# PP_4018 Acetyltransferase, GNAT family in Pseudomonas putida [Q88FR5]

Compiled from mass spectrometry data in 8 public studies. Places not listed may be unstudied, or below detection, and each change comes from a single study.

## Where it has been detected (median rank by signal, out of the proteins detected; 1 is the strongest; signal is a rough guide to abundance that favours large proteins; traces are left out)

cultured cells | no. 1000 of 2000 (6 studies, 890 to 1400)

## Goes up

0.5 uM PQQ vs DMSO, start-phase culture [Pseudomonas putida KT2440 cells]: 2.1-fold (n=4)
50 uM PQQ vs DMSO, start-phase culture [Pseudomonas putida KT2440 cells]: 3.7-fold (n=4)

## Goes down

acetate vs glucose as carbon source [Pseudomonas putida KT2440 wild-type strain cultures]: quantified only in WT glucose (n=3)
glucose with acetate vs glucose alone [Pseudomonas putida KT2440 wild-type strain cultures]: 3-fold (n=3)
48 h vs 8 h in tubes [Pseudomonas putida KT2440 engineered strain 2595]: quantified only in tube 8 h (n=3)
CRISPRi PP_0368+PP_0437 vs control strain [Pseudomonas putida KT2440 CRISPRi strains engineered for isoprenol production]: 2.7-fold (n=3)
CRISPRi PP_0368+PP_0751+PP_0812 vs control strain [Pseudomonas putida KT2440 CRISPRi strains engineered for isoprenol production]: 4.2-fold (n=3)
CRISPRi PP_0368+PP_0751+PP_0813 vs control strain [Pseudomonas putida KT2440 CRISPRi strains engineered for isoprenol production]: 3.1-fold (n=3)
CRISPRi PP_0751+PP_0815+PP_4189 vs control strain [Pseudomonas putida KT2440 CRISPRi strains engineered for isoprenol production]: 4.3-fold (n=3); this study has 5 more such comparisons
0.2 mM NaF vs no NaF in crcB deletion [Pseudomonas putida KT2440 cells in early exponential growth]: 1.5-fold (n=3)